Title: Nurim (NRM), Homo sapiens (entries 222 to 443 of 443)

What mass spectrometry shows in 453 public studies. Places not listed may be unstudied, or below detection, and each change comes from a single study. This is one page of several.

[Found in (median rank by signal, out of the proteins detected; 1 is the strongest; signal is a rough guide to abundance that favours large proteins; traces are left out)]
brain	no. 3500 of 6300 (1 study)
acute myeloid leukemia cells	no. 2900 of 4300 (1 study)
lung endothelial cells	no. 4000 of 8500 (1 study)
SaOS-2 cells	no. 3200 of 5400 (2 studies, 2600 to 3900)
melanoma	no. 3400 of 6100 (2 studies, 2400 to 4500)
SW480 cells	no. 3800 of 7400 (6 studies, 2600 to 4900)
BLM cells	no. 3900 of 7700 (1 study)
pericytes (Homo sapiens with Human immunodeficiency virus 1 with Severe acute respiratory syndrome coronavirus 2)	no. 3500 of 6500 (1 study)
stem cell-derived islets	no. 3000 of 4700 (1 study)
iPSC-derived myoblasts	no. 3300 of 5700 (1 study)
pancreatic stroma	no. 3200 of 5300 (1 study)
VCaP cells	no. 3500 of 6300 (2 studies, 2700 to 4300)
iPSC-derived endothelial cells	no. 3600 of 6700 (1 study)
memory T cells	no. 3300 of 5500 (1 study)
Hs 578T cells	no. 3400 of 5800 (1 study)
brain organoids (Homo sapiens with Oropouche virus)	no. 3200 of 5200 (1 study)
KM12 cells	no. 3700 of 6700 (1 study)
AsPC-1 cells	no. 3700 of 6700 (1 study)
cortical organoids	no. 3100 of 4900 (3 studies, 2900 to 4200)
LNCaP AI cells	no. 3700 of 6700 (1 study)
HFF-1 cells (Homo sapiens with Human betaherpesvirus 5)	no. 3200 of 5100 (1 study)
granulosa cells	no. 3400 of 5700 (1 study)
skin organoid epidermis	no. 3800 of 7100 (1 study)
Ramos cells	no. 3700 of 6600 (1 study)
blood outgrowth endothelial cells	no. 4200 of 8300 (1 study)
OCI-AML2 cells	no. 3600 of 6100 (1 study)
iPSC-derived cardiomyocyte differentiation culture	no. 3000 of 4400 (1 study)
CD4+CCR6+ T cells	no. 3200 of 5000 (1 study)
HepAD38 cells	no. 3100 of 4400 (1 study)
kidney tubular epithelial cells	no. 4400 of 9200 (1 study)
THP-1 macrophages	no. 3500 of 5600 (1 study)
DAOY cells	no. 3900 of 7000 (1 study)
pericytes (Homo sapiens with Severe acute respiratory syndrome coronavirus 2)	no. 3700 of 6500 (1 study)
breast tumor	no. 3800 of 6700 (1 study)
lung	no. 4400 of 8800 (3 studies, 1300 to 6700)
embryoid bodies	no. 3200 of 4700 (1 study)
SK-N-BE(2) cells (Homo sapiens with Human alphaherpesvirus 3)	no. 3500 of 5600 (1 study)
synovial fibroblasts	no. 3600 of 6000 (1 study)
peripheral blood leukemia cells	no. 3500 of 5700 (2 studies, 3200 to 3800)
peripheral blood mononuclear cells	no. 3600 of 6100 (2 studies, 3100 to 4100)
ML-2 cells	no. 3600 of 5800 (1 study)
iPSC-derived cardiac cells	no. 3900 of 6800 (1 study)
cardiac endothelial cells	no. 4300 of 8400 (1 study)
liver endothelial cells	no. 4300 of 8400 (1 study)
MDA-MB-231-LM2 cells	no. 3500 of 5600 (1 study)
EGI-1 cells	no. 3600 of 5800 (1 study)
1321N1 cells	no. 5000 of 11000 (1 study)
kidney	no. 3500 of 5400 (2 studies, 2800 to 4200)
Huh7 cells (Homo sapiens with SARS coronavirus)	no. 3800 of 6500 (1 study)
UM-UC-3 cells	no. 3400 of 5200 (1 study)
Caco-2 cells (Homo sapiens with Severe acute respiratory syndrome coronavirus 2)	no. 4200 of 7400 (1 study)
U937 cells	no. 3800 of 6100 (2 studies, 3200 to 4400)
HUVEC-CS cells	no. 3800 of 5900 (1 study)
SW620 cells	no. 4000 of 6800 (3 studies, 3600 to 5100)
HCT-15 cells	no. 3600 of 5400 (1 study)
bone marrow mesenchymal stem cells	no. 4100 of 7100 (1 study)
colorectal cancer organoids	no. 3900 of 6400 (1 study)
KG-1 cells	no. 3800 of 6000 (1 study)
EOL-1 cells	no. 3800 of 5900 (1 study)
SK-N-BE(2) cells	no. 4000 of 6600 (2 studies, 3100 to 4900)
GAMG cells	no. 4200 of 7000 (2 studies, 3700 to 4600)
iPSC-derived neuronal cells	no. 4400 of 7600 (1 study)
Caco-2 cells	no. 4300 of 7400 (1 study)
pancreatic tumor	no. 4400 of 7600 (1 study)
OECM-1 cells	no. 4100 of 6700 (1 study)
WM239A cells	no. 4300 of 7200 (1 study)
RS4;11 cells	no. 3800 of 5800 (1 study)
NALM-6 cells	no. 4500 of 8100 (1 study)
HEK293 Flp-In cells	no. 4700 of 8400 (1 study)
valve interstitial cells	no. 4500 of 7600 (1 study)
iPSC-derived neural cells	no. 4700 of 8300 (1 study)
SEM cells	no. 4700 of 8100 (1 study)
NB4 cells	no. 4000 of 6000 (1 study)
cholangiocytes	no. 4500 of 7500 (1 study)
colorectal tumor	no. 5200 of 10000 (1 study)
testis	no. 4000 of 5700 (1 study)
iPSC-derived midbrain progenitor cells	no. 4300 of 6700 (1 study)
gastric cancer cell lines	no. 4500 of 7500 (1 study)
patient-derived tumoroids	no. 4300 of 6600 (1 study)
KM12C cells	no. 4300 of 6800 (1 study)
NCI-H292 cells	no. 4100 of 6000 (1 study)
LNCaP cells	no. 4200 of 6400 (4 studies, 3300 to 4500)
BT-20 cells	no. 4800 of 8100 (1 study)
prostate cancer cells	no. 5300 of 9600 (1 study)
OCI-AML3 cells	no. 4200 of 6000 (1 study)
colon goblet cells	no. 4400 of 6800 (1 study)
KM12SM cells	no. 4400 of 6700 (1 study)
SW1990 cells	no. 4500 of 7000 (1 study)
1BR3-hTERT cells	no. 4700 of 7400 (1 study)
iPSC-derived retinal pigment epithelium	no. 4700 of 7600 (1 study)
metastatic pancreatic ductal adenocarcinoma tumor	no. 4600 of 7000 (1 study)
OV81.2 cells	no. 4700 of 7200 (1 study)
MelJuSo cells	no. 4500 of 6700 (1 study)
microglia	no. 4800 of 7200 (1 study)
LS180 cells	no. 5900 of 11000 (1 study)
QBI-293 cells	no. 4800 of 7000 (1 study)
LS1034 cells	no. 5100 of 7900 (1 study)
SNU-C5 cells	no. 5200 of 8000 (1 study)
SNU-C5 cells (Homo sapiens with Escherichia coli)	no. 5600 of 9100 (1 study)
hTERT RPE-1 cells	no. 5300 of 7800 (2 studies, 4700 to 5900)
foreskin fibroblasts	no. 5700 of 9000 (1 study)
SW1463 cells	no. 5700 of 8600 (1 study)
LP-1 cells	no. 5700 of 8100 (1 study)
HCT116 cells	no. 6200 of 9600 (2 studies, 5300 to 7000)
MDA-MB-468 cells	no. 6800 of 11000 (1 study)
SK-MEL-28 cells	no. 7000 of 11000 (1 study)

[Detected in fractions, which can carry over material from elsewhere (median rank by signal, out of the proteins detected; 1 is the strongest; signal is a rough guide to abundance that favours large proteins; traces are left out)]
foreskin fibroblasts, nucleus	no. 300 of 4500 (1 study)
P493-6 cells, membranes	no. 430 of 2700 (1 study)
U2OS cells, chromatin	no. 480 of 3100 (1 study)
glomerulus, cellular fraction	no. 560 of 2300 (1 study)
kidney tubulointerstitium, cellular fraction	no. 530 of 2000 (1 study)
iPSC-derived cardiac fibroblast matrix, decellularized extracellular matrix	no. 930 of 5700 (1 study)
NCI-H358 tumoroids, extracellular matrix extract	no. 760 of 2500 (1 study)
PNT2 cells, membranes	no. 860 of 3000 (1 study)
glioblastoma cells, mitochondria-associated membranes	no. 1400 of 7500 (1 study)
HEK293F cells, nucleus	no. 1300 of 5100 (1 study)
cerebral cortex, microvessels	no. 1700 of 6100 (1 study)

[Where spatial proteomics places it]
nucleus	NCI-H2009 cells, liver, SGBS adipocytes, SGBS preadipocytes

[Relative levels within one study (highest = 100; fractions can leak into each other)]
MDA-MB-231 cells 100, BT-549 cells 86, MDA-MB-453 cells 72, HCC1599 cells 69, down to HCC1937 cells 47
Kupffer cells 100, liver sinusoidal endothelial cells 80, hepatic stellate cells 42, hepatocytes 14
RPMI-7951 cells 100, SH-4 cells 36, SK-MEL-3 cells 32, G-361 cells 26, down to A375 cells 16
PNT2 cells membranes 100, Caco-2 cells membranes 36, SK-BR-3 cells membranes 27
Jurkat cells 100, SK-N-AS cells 88, CAL-33 cells 46, HEK293T cells 33
stromal vascular fraction 100, white adipose tissue 20, adipocytes 11
A431 cells 100, NCI-H2030 cells 87, SK-MEL-147 cells 68, LPS141 cells 61, down to BLM cells 33
SNU-387 cells 100, HuH-1 cells 70, Hep3B cells 68, Huh7 cells 59, down to SNU-182 cells 15
KURAMOCHI cells 100, CaOV3 cells 96, SK-OV-3 cells 95, IGROV1 cells 93, down to JHOC-5 cells 48
fractions of neural stem cells: nucleus 100, whole 56, cytosol 18
NOMO-1 cells 100, K562 cells 51, MOLM-16 cells 33
fractions of MDA-MB-231 cells: motile vesicles 100, large extracellular vesicles 62, blebbisomes 46, small extracellular vesicles 2

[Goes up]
day 25 vs day 0 of differentiation [human cerebral organoids derived from stem cells]: 1.7× (n=4)
cortical organoids (IDMA medium) vs undifferentiated iPSCs [10-week cortical organoids differentiated from human induced pluripotent stem cells vs human induced pluripotent stem cells (UCLiOO017-A-1 line)]: 1.7× (n=3)
cortical organoids (BrainPhys medium) vs undifferentiated iPSCs [10-week cortical organoids differentiated from human induced pluripotent stem cells vs human induced pluripotent stem cells (UCLiOO017-A-1 line)]: 1.9× (n=3)
E326K GCase overexpression vs empty vector [human Flp-In T-REx HEK293 cells inducibly expressing V5-FLAG-tagged GCase or empty vector]: 1.4× (n=2)
COX6B1 knockout vs wild type [human HEK293 cells]: 1.6× (n=3)
ATP5F1B knockout vs wild type [human HEK293 cells]: 1.6× (n=3)
NDUFA8 knockout vs wild type [human HEK293T cells]: 1.5× (n=3)
NDUFB10 knockout vs wild type [human HEK293T cells]: 1.5× (n=3)
sodium butyrate (0.5 mM, 5 days) vs undifferentiated [human HL-60 clone 15 cells]: 1.9× (n=4)
sodium butyrate plus IL-5 (5 days) vs undifferentiated [human HL-60 clone 15 cells]: 2.4× (n=4)
Ngn2-induced neurons (18 days) vs hiPSCs [human hiPSC-derived Ngn2-induced neurons vs human hiPSCs]: 2.4× (n=2)
day 6 vs day 0 of neuronal differentiation [H9 human embryonic stem cells differentiating into induced neurons by NGN2 induction]: 1.6× (n=2)
day 8 vs day 0 of neuronal differentiation [H9 human embryonic stem cells differentiating into induced neurons by NGN2 induction]: 1.5× (n=2)
day 10 vs day 0 of neuronal differentiation [H9 human embryonic stem cells differentiating into induced neurons by NGN2 induction]: 1.6× (n=2)
day 12 vs day 0 of neuronal differentiation [H9 human embryonic stem cells differentiating into induced neurons by NGN2 induction]: 1.8× (n=2)
Torin vs untreated, in quintuple ER-phagy receptor knockout [day-12 induced neurons derived from human H9 embryonic stem cells]: 1.3× (n=3)
day 7 of neuronal induction vs undifferentiated iPSCs [human iPSC-derived cells carrying doxycycline-inducible NGN2, cultured feeder-free]: 1.5× (n=3)
day 14 of neuronal induction vs undifferentiated iPSCs [human iPSC-derived cells carrying doxycycline-inducible NGN2, cultured feeder-free]: 1.5× (n=3)
day 17 of differentiation vs day 0 [human induced pluripotent stem cells differentiated into keratinocytes in culture]: 2.3× (n=5)
day 3 of neuronal differentiation vs undifferentiated iPSCs [human KOLF2.1J iPSCs differentiated into neurons in culture]: 2.1× (n=5)
day 7 of neuronal differentiation vs undifferentiated iPSCs [human KOLF2.1J iPSCs differentiated into neurons in culture]: 2.7× (n=5)
day 10 of neuronal differentiation vs undifferentiated iPSCs [human KOLF2.1J iPSCs differentiated into neurons in culture]: 1.8× (n=5)
day 14 of neuronal differentiation vs undifferentiated iPSCs [human KOLF2.1J iPSCs differentiated into neurons in culture]: 1.5× (n=5)
day 5 vs day 0 of doxycycline-induced NGN3 differentiation [human NGN3-inducible iPSC-derived neurons (NGN3m line) differentiated in culture]: quantified only in Day 5 (n=3)
day 4 of differentiation vs day 0 iPSCs [human Ff-I01 iPSCs differentiated into hepatocyte-like cells in 2D culture]: 2.6× (n=2)
day 7 of differentiation vs day 0 iPSCs [human Ff-I01 iPSCs differentiated into hepatocyte-like cells in 2D culture]: 2× (n=3)
day 9 of differentiation vs day 0 iPSCs [human Ff-I01 iPSCs differentiated into hepatocyte-like cells in 2D culture]: 2.1× (n=3)
day 11 of differentiation vs day 0 iPSCs [human Ff-I01 iPSCs differentiated into hepatocyte-like cells in 2D culture]: 2.2× (n=3)
MALAT1 knockdown vs negative control [human LM3 hepatocellular carcinoma cells]: quantified only in MALAT1 knockdown (n=3)
day 15 of differentiation vs day 0, wild type [human LUHMES cells differentiated towards neurons in culture]: 2.5× (n=3)
TGF-β1 (10 days) vs untreated [human MCF10A cells]: 1.3× (n=2)
PRLX-93936 (500 nM, 10 h) vs DMSO [human PANC-1 pancreatic cancer cells]: 1.5× (n=3)
5 uM brequinar (24 h) vs DMSO [human PaTu-8988T pancreatic cancer cells]: 1.6× (n=3)
STAU1 knockdown vs control [human RD embryonal rhabdomyosarcoma cells]: 1.6× (n=3)
10 µM TBBPA vs DMSO (8 days) [in vitro differentiated human SGBS adipocytes]: 1.7× (n=4)
abrocitinib 4 weeks vs before treatment, lesional skin [skin tape strips from adults with moderate-to-severe atopic dermatitis, abrocitinib arm]: 1.6× (n=11)
hypoxia vs normoxia, both at pH 7.4 [human SW1222 colorectal cancer cells]: 1.9× (n=3)
DON plus prostratin vs untreated [human U1 promonocytic cells latently infected with HIV-1]: 1.3× (n=3)
DON vs untreated [human U937 promonocytic cells]: 1.6× (n=3)
DON plus prostratin vs untreated [human U937 promonocytic cells]: 1.5× (n=3)
reconditioning with whole blood vs decellularized [tissue-engineered human veins]: 1.6× (n=15)

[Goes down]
22Rv1 prostate cancer cells vs benign RWPE-1 cells, both in MEM [human 22Rv1 prostate cancer cells vs human RWPE-1 benign prostate epithelial cells]: 1.8× (n=3)
SARS-CoV-2 infection vs mock [primary human brain astrocytes cultured from healthy cortical tissue]: 1.3× (n=3)
24 h after induction vs uninduced, both DMSO vehicle [chromatin fraction of human BLaER1 cells]: 2.2× (n=3)
adipogenic differentiation (14 days) vs undifferentiated [human bone marrow-derived mesenchymal stromal cells expanded in culture]: 1.6× (n=5)
hESC-macrophage engraftment vs no macrophages, day 3 [engineered cardiac microtissues from human embryonic stem cell-derived cardiomyocytes and fibroblasts]: 1.6× (n=7)
gefitinib-resistant HCC827/GR vs parental HCC827 [human HCC827 lung adenocarcinoma cells]: 1.9× (n=3)
BRG1 knockout after 8 months vs early time point [human HCT116 colorectal cancer cells]: 1.4× (n=2)
25 µM mitragynine (24 h) vs DMSO vehicle [human HT-29 colorectal adenocarcinoma cells]: 2.4× (n=5)
50 µM mitragynine (24 h) vs DMSO vehicle [human HT-29 colorectal adenocarcinoma cells]: 1.9× (n=5)
10 µM DUBTAC A1 (48 h) vs DMSO [human Huh7 cells]: 1.7× (n=3)
Inflachromene (5 days) vs untreated [proliferative early-passage human IMR90 lung fibroblasts]: 1.8× (n=3)
serum starvation (0.01% FBS, 1 day) vs complete medium [proliferative early-passage human IMR90 lung fibroblasts]: 1.8× (n=3)
FAM134C-GFP rescue vs double knockout without rescue [human H9 embryonic stem cell-derived induced neurons at day 12 of differentiation]: 1.3× (n=3)
lesional vs non-lesional skin of psoriasis patients [laser-microdissected inner epidermis (excluding stratum corneum) of human skin biopsies]: 1.5× (n=8)
basal-out suspension culture vs Matrigel culture, both in differentiation medium for 6 days [human jejunal enteroids derived from adult stem cells]: 1.8× (n=4)
day 34 vs day 22 of differentiation [kidney organoids differentiated from human induced pluripotent stem cells]: 1.6× (n=3)
hepatocellular carcinoma vs intrahepatic cholangiocarcinoma on normal liver [fresh-frozen tumour tissue from patients with liver or bile duct cancers]: 3.8× (n=6)
LNCaP prostate cancer cells vs benign RWPE-1 cells, both in MEM [human LNCaP prostate cancer cells vs human RWPE-1 benign prostate epithelial cells]: 3.7× (n=3)
10 nM R1881 vs ethanol vehicle [human LNCaP cells grown in charcoal-stripped serum medium]: 1.7× (n=3)
lung tumor vs normal tumor-adjacent tissue [lung tissue of non-small cell lung cancer patients]: 1.7× (n=25)
palbociclib (7 days) vs DMSO, in serum-containing medium [human MDA-MB-231 breast cancer cells]: 2× (n=2)
palbociclib (7 days) vs DMSO, serum-free medium for the last 24 h [human MDA-MB-231 breast cancer cells]: 2.1× (n=3)
TR-57 (150 nM, 48 h) vs DMSO vehicle [human MDA-MB-231 triple-negative breast cancer cells]: 1.8× (n=11)
10 µM TBBPS vs DMSO (4 days) [in vitro differentiated human SGBS adipocytes]: 1.9× (n=4)
differentiation for 10 days vs undifferentiated, wild type [human SH-SY5Y neuroblastoma cells]: 1.8× (n=3)
500 nM decitabine vs untreated [human SKOV3-IP1 ovarian cancer cells]: quantified only in control (n=3)
MZ1-resistant vs parental [human SUM159 breast cancer cells]: 1.6× (n=4)
chronic vs acute stimulation at day 8 [in vitro stimulated primary human T cells]: 4.3× (n=3)
TBXT-inhibiting DARPin D4 vs control DARPin E3_5, both with non-targeting sgRNA [human UM-Chor1 chordoma cells expressing Cas9]: 1.7× (n=3)
TBXT-inhibiting DARPin D4 vs control DARPin E3_5, both with IGFBP3 knockout [human UM-Chor1 chordoma cells expressing Cas9]: 1.7× (n=3)

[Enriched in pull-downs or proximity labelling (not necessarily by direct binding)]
CXXC1 pull-down vs IgG control [anti-IgG, anti-CXXC1 and anti-SETD1 immunoprecipitations from human multiple myeloma cells]: quantified only in CXXC1 IP (n=4)
OB-b3 probe (1 µM) vs null probe (20 µM) [biotin-azide Neutravidin pull-downs of photo-crosslinked probe-labelled proteins from human SJSA-1 cells]: quantified only in OB-b3 probe (n=4)
OP-1 probe (10 µM) vs null probe (20 µM) [biotin-azide Neutravidin pull-downs of photo-crosslinked probe-labelled proteins from human SJSA-1 cells]: quantified only in OP-1 probe (n=4)
PP-2 probe (5 µM) vs null probe (20 µM) [biotin-azide Neutravidin pull-downs of photo-crosslinked probe-labelled proteins from human SJSA-1 cells]: quantified only in PP-2 probe (n=4)
OB-b3 probe vs parent compound OB-b alone [streptavidin-type (NeutrAvidin) enrichment of probe-labelled proteins from human SJSA-1 cells]: quantified only in probe (n=4)
probe PP-2 vs parent compound without probe [biotin-neutravidin enrichments of photo-crosslinked, clicked proteins from human SJSA-1 osteosarcoma cells]: quantified only in probe (n=4)

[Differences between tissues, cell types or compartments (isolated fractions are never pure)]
primary adipocytes vs stromal vascular fraction [Homo sapiens]: 8.8× lower (n=7)
blood outgrowth endothelial cells vs umbilical vein endothelial cells, both untreated [Homo sapiens]: 1.5× lower (n=3)
membrane/organelle fraction vs cytosol, resting cells [Homo sapiens CD4+ T cells]: 2.5× higher (n=3)
isolated cerebral vessels vs bulk cortical tissue [cortical brain tissue of healthy adult humans]: quantified only in Isolated vessels (n=4)
nuclear vs cytoplasmic fraction, mock-infected [Homo sapiens foreskin fibroblasts]: quantified only in Nucleus mock (n=3)
nuclear fraction vs cytoplasmic fraction [Homo sapiens HEK293F cells]: 13× higher (n=4)
hepatic stellate cells vs hepatocytes [Homo sapiens]: 3.1× higher (n=3)
KURAMOCHI vs OVSAHO cells [Homo sapiens]: quantified only in KURAMOCHI (n=6)
CD44-negative GLAST-negative oligodendrocyte-like cells vs CD44-positive GLAST-positive astrocyte-like cells [sorted cells of the IDH1-mutant astrocytoma-derived line LGG275 after growth factor withdrawal]: 1.5× higher (n=3)
liver sinusoidal endothelial cells vs hepatocytes [Homo sapiens]: 5.7× higher (n=3)
MoVes vs small EVs [extracellular vesicles from human MDA-MB-231 breast cancer cells]: 47× higher (n=3)
nucleus vs cytosol [human neural stem cells]: 5.5× higher (n=4)
hSYN1::dTomato+ neurons vs SOX2::EGFP+ progenitors at day 40 [Homo sapiens]: 2.1× lower (n=3)
regulatory T cells vs conventional CD4+ T cells [Homo sapiens]: 2.1× higher (n=3)
whole adipose tissue vs stromal vascular fraction [Homo sapiens]: 4.4× lower (n=7)